Drosophila melanogaster alpha-Man-Ib – alpha-1,2-Mannosidase

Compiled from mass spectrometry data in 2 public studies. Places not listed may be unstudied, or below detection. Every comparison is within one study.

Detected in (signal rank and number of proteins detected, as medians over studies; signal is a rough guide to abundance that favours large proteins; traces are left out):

  prepupa: rank 1700 of 6900 (1 study)

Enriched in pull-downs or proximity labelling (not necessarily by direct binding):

  NeutrAvidin pull-downs of biotinylated proteins from fat body of Drosophila melanogaster larvae 6 h after wing imaginal disc ablation; Golgi Mgat2-TurboID vs cytosolic V5-TurboID labeling: 110x (n=3)
  NeutrAvidin pull-downs of biotinylated proteins from fat body of Drosophila melanogaster larvae 6 h after wing imaginal disc ablation; Golgi Mgat2-TurboID vs lacZ without TurboID: quantified only in Golgi Mgat2-TurboID (n=3)
  NeutrAvidin pull-downs of biotinylated proteins from fat body of Drosophila melanogaster larvae 0 h after wing imaginal disc ablation; Golgi Mgat2-TurboID vs cytosolic V5-TurboID labeling: 320x (n=3)
  NeutrAvidin pull-downs of biotinylated proteins from fat body of Drosophila melanogaster larvae 0 h after wing imaginal disc ablation; ER BirA*G3-ER vs cytosolic V5-TurboID labeling: 23x (n=3); this study has 3 more such comparisons